## pprA (DNA repair protein PprA), Deinococcus radiodurans [O32504]

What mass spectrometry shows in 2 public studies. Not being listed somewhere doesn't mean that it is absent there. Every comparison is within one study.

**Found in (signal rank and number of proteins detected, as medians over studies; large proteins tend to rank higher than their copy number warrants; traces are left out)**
  cultured cells	#820 of 1500 (2 studies, 540 to 1100)

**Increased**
  Deinococcus radiodurans R1 cultures grown to exponential phase; 10 kGy ionizing radiation vs unirradiated, 1 h recovery: 5.8x (n=3)
  Deinococcus radiodurans R1 cultures grown to exponential phase; 10 kGy ionizing radiation vs unirradiated, 4 h recovery: 23x (n=3)